## Lss (Lanosterol synthase) in Mus musculus [Q8BLN5] (entries 1 to 158 of 316)

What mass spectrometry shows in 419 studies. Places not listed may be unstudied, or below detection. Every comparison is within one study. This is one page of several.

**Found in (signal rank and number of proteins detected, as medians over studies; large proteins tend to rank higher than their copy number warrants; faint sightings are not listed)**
- intestinal epithelial cells | #390 of 7300 (1 study)
- cancer-associated fibroblasts | #660 of 5500 (1 study)
- N9 microglia | #720 of 6300 (1 study)
- NSC-34 cells | #720 of 6300 (1 study)
- spinal cord neural stem cells | #720 of 5400 (1 study)
- colon epithelium (Mus musculus with Citrobacter rodentium) | #820 of 6300 (1 study)
- intestinal organoids | #740 of 4600 (3 studies, 650 to 770)
- pancreatic cancer cells | #1000 of 7100 (1 study)
- pulmonary artery smooth muscle cells | #580 of 2200 (1 study)
- Neuro-2a cells | #1000 of 6900 (3 studies, 800 to 1300)
- lymph node fibroblastic reticular cells | #680 of 2800 (1 study)
- retinal progenitor cells | #910 of 4700 (1 study)
- intestinal crypts | #850 of 4100 (1 study)
- Th2 cells | #1200 of 7200 (2 studies, 890 to 1600)
- cytotoxic T cells | #1200 of 6600 (5 studies, 1000 to 2400)
- cortical astrocytes | #1200 of 6500 (1 study)
- Y1 cells | #930 of 3400 (1 study)
- gonadal white adipocytes | #1400 of 7600 (1 study)
- mast cells | #1300 of 6600 (1 study)
- activated B cells | #1400 of 7800 (2 studies, 1400 to 1500)
- paw skin | #1400 of 6900 (2 studies, 740 to 2000)
- hippocampal neurons | #1500 of 7300 (2 studies, 1300 to 1600)
- alveolar type 2 cells | #1000 of 3700 (1 study)
- activated splenocytes | #1200 of 5000 (1 study)
- cortical cultures (Mus musculus with Human alphaherpesvirus 1) | #1100 of 4100 (1 study)
- T-cell blasts | #1200 of 4100 (1 study)
- gastruloids | #1300 of 5000 (1 study)
- neural progenitor cells | #1300 of 4600 (2 studies, 970 to 1500)
- B16 cells | #1400 of 5600 (1 study)
- colon epithelial cells | #1300 of 4700 (5 studies, 960 to 2200)
- macrophages | #1400 of 5500 (2 studies, 1200 to 1700)
- small intestine epithelium | #1200 of 4200 (2 studies, 1100 to 1400)
- iKras PDAC cells | #1400 of 5100 (1 study)
- embryonic fibroblasts | #1500 of 5900 (22 studies, middle half 1300 to 1800)
- CD8+ T cells | #1600 of 6700 (12 studies, middle half 1300 to 2000)
- ML-1 cells | #1600 of 7000 (1 study)
- AML12 cells | #1500 of 5600 (2 studies, 1200 to 1800)
- pancreatic cancer organoids | #1400 of 5100 (1 study)
- cortical cultures | #1300 of 4200 (1 study)
- lymph node T cells | #1700 of 7000 (1 study)
- spermatogonia | #1800 of 7300 (1 study)
- IMG microglial cells | #1800 of 7700 (2 studies, 1700 to 2000)
- nucleus pulposus | #1400 of 4300 (1 study)
- fibroblasts | #1700 of 6400 (2 studies, 1500 to 1900)
- gastric epithelial cells | #1400 of 4400 (1 study)
- sperm | #1400 of 4200 (3 studies, 530 to 1600)
- activated CD4+ T cells | #1500 of 4600 (2 studies, 1400 to 1600)
- lung fibroblasts | #1800 of 7100 (1 study)
- hepatocytes | #1800 of 7100 (2 studies, 1700 to 2000)
- J774A.1 cells | #1700 of 5900 (1 study)
- RAW264.7 cells (Mus musculus with Streptococcus suis) | #1200 of 2800 (1 study)
- cultured hippocampal neurons | #1500 of 4400 (1 study)
- mIMCD-3 cells | #1600 of 5100 (2 studies, 1500 to 1700)
- MEF cells | #1600 of 5100 (1 study)
- CGR8 cells | #1800 of 6000 (1 study)
- activated T cells | #1100 of 2300 (1 study)
- LM3 cells | #1700 of 5800 (1 study)
- MIN6 cells | #1700 of 5600 (2 studies, 1400 to 2000)
- NIH-3T3 cells | #1600 of 4900 (7 studies, 470 to 2300)
- MutuDC cells | #1900 of 6400 (1 study)
- astrocytes | #1900 of 6800 (2 studies, 950 to 2900)
- B cells | #2000 of 7500 (1 study)
- bone marrow-derived dendritic cells (Mus musculus with Murine coronavirus) | #1200 of 2600 (1 study)
- cortical neurons | #1700 of 5100 (8 studies, middle half 1400 to 1800)
- pancreatic islets | #2000 of 7200 (4 studies, 1100 to 2600)
- proximal colon | #1800 of 5900 (1 study)
- subcutaneous adipose tissue | #1900 of 6200 (2 studies, 1500 to 2200)
- primary neurons | #2300 of 9200 (1 study)
- RAW264.7 cells | #1700 of 5300 (3 studies, 1400 to 1900)
- C2C12 myotubes | #1800 of 5300 (2 studies, 1500 to 2000)
- skin | #1700 of 5100 (2 studies, 1200 to 2200)
- ileum | #1900 of 6100 (1 study)
- posterior presomitic mesoderm | #2100 of 7400 (1 study)
- liver | #1800 of 5100 (77 studies, middle half 1400 to 2100)
- spermatocytes | #2100 of 7000 (1 study)
- γδT17 cells | #2000 of 6100 (1 study)
- Ba/F3 cells | #1800 of 5300 (2 studies, 1700 to 2000)
- dorsal root ganglion | #2300 of 7900 (3 studies, 1600 to 3700)
- C2C12 cells | #2000 of 6100 (2 studies, 1600 to 2400)
- lens fiber cells | #1300 of 2400 (1 study)
- B16-F10 cells | #2300 of 7400 (1 study)
- sciatic nerve | #2100 of 6400 (5 studies, 300 to 3300)
- reprogrammed hepatocytes | #1600 of 3800 (1 study)
- embryo head | #2300 of 7400 (1 study)
- pericytes | #1900 of 5000 (1 study)
- somites | #2400 of 7500 (1 study)
- MH22a cells | #2200 of 6300 (1 study)
- pancreas | #2300 of 7000 (3 studies, 1800 to 2700)
- mixed forebrain culture | #1600 of 3300 (1 study)
- head | #2100 of 5800 (1 study)
- podocytes | #2400 of 7400 (1 study)
- gonadal adipose tissue | #2200 of 6400 (1 study)
- calvarial osteoblasts | #2000 of 4800 (1 study)
- anterior presomitic mesoderm | #2400 of 7500 (1 study)
- neural stem cells | #1700 of 3600 (4 studies, 870 to 2300)
- ear dermis | #1200 of 2000 (1 study)
- pre-B cells | #1600 of 3100 (1 study)
- primary myoblasts | #2000 of 5000 (2 studies, 1500 to 2500)
- distal colon | #2200 of 6000 (1 study)
- testis | #2100 of 5500 (8 studies, middle half 1800 to 2300)
- mini-oocytes | #2200 of 6000 (1 study)
- granulosa cells | #1600 of 3200 (1 study)
- brainstem | #1700 of 3300 (1 study)
- pluripotent stem cells | #2400 of 7000 (1 study)
- E0771 cells | #2300 of 6000 (1 study)
- visceral adipose tissue | #2400 of 6300 (2 studies, 2100 to 2700)
- kidney medullary cells | #1900 of 4200 (1 study)
- spinal cord stem cell cultures | #2100 of 4900 (1 study)
- bone marrow-derived macrophages | #2200 of 5100 (11 studies, middle half 1600 to 2900)
- CLU177 cells | #2000 of 4100 (1 study)
- CD4+ T cells | #2600 of 7100 (5 studies, 1800 to 4500)
- bone marrow-derived dendritic cells | #1700 of 2900 (2 studies, 1300 to 2100)
- preosteoclasts | #2300 of 5600 (1 study)
- Pfa1 cells | #2000 of 4100 (1 study)
- lung tumor | #2400 of 5500 (1 study)
- Pfa1 embryonic fibroblasts | #1700 of 2800 (1 study)
- Hepa 1-6 cells | #2500 of 6100 (2 studies, 2100 to 2900)
- microglia | #1700 of 2800 (3 studies, 1700 to 5800)
- jejunum | #2400 of 5400 (3 studies, 1700 to 3800)
- T cells | #2700 of 6800 (2 studies, 1100 to 4200)
- embryonic stem cells | #2300 of 5000 (24 studies, middle half 2100 to 2700)
- BV-2 cells | #2600 of 6200 (3 studies, 2400 to 2600)
- neocortex | #2400 of 5100 (1 study)
- lens | #1800 of 3100 (2 studies, 1600 to 2100)
- epididymal white adipose tissue | #2600 of 6200 (3 studies, 1700 to 3100)
- Th17 cells | #2200 of 4600 (2 studies, 1200 to 3300)
- NCU10K cells | #2000 of 3600 (1 study)
- retina | #2700 of 6500 (2 studies, 2300 to 3100)
- 3T3-L1 adipocytes | #1800 of 3000 (1 study)
- stomach | #3000 of 7700 (3 studies, 2800 to 3100)
- ovary | #2900 of 6900 (2 studies, 1600 to 4200)
- cortico-hippocampal neurons | #2200 of 3800 (1 study)
- colon | #3000 of 7500 (5 studies, 2500 to 4900)
- Paneth cells | #2400 of 4600 (1 study)
- tenocytes | #2800 of 6200 (1 study)
- Paneth cells (Mus musculus with Salmonella enterica) | #2400 of 4600 (1 study)
- BMA3.1A7 cells | #2700 of 5500 (1 study)
- muscle | #2100 of 3500 (1 study)
- subcutaneous white adipose tissue | #2800 of 6100 (3 studies, 2600 to 3900)
- spinal cord | #2600 of 5300 (2 studies, 1200 to 4100)
- brown adipose tissue | #2500 of 4700 (7 studies, 1600 to 3700)
- cultured microglia | #3100 of 7000 (1 study)
- immortalized bone marrow-derived macrophages | #2700 of 5100 (3 studies, 1800 to 3500)
- inhibitory forebrain neurons | #2300 of 3800 (1 study)
- striatum | #3600 of 8800 (1 study)
- glomeruli | #3800 of 9700 (1 study)
- thoracic aorta | #3400 of 7900 (1 study)
- small cell lung cancer cells | #2900 of 5700 (1 study)
- submandibular gland | #2400 of 3900 (1 study)
- cortex | #3200 of 6700 (1 study)
- muscle stem cells | #3300 of 6900 (1 study)
- embryo | #2900 of 5400 (2 studies, 2800 to 3000)
- embryonic cerebral cortex | #3100 of 6200 (2 studies, 2800 to 3500)
- round spermatids | #3100 of 6100 (2 studies, 2600 to 3600)
- pancreatic epithelial cells | #2900 of 5400 (1 study)
- small intestine | #3100 of 6000 (2 studies, 3000 to 3300)
- GT1-7 cells | #2500 of 3700 (1 study)
- sublingual gland | #2500 of 3900 (1 study)